## Danio rerio Angiotensin 1-10 (agt)

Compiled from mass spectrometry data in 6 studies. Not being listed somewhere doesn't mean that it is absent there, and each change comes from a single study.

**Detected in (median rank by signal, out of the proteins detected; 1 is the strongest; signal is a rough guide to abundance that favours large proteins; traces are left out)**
  larval trunk — rank 620 of 5700 (1 study)
  atrium — rank 970 of 5300 (1 study)
  ventricle — rank 1300 of 5000 (1 study)
  sperm — rank 1500 of 4700 (1 study)
  liver — rank 1700 of 5200 (1 study)
  eye — rank 1400 of 2700 (1 study)

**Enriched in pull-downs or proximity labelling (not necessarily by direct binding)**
  AHA-labeled (4 mM, 48 h) vs unlabeled control — BONCAT (DBCO-agarose click) pull-downs from whole zebrafish larvae — 5.8× (n=3)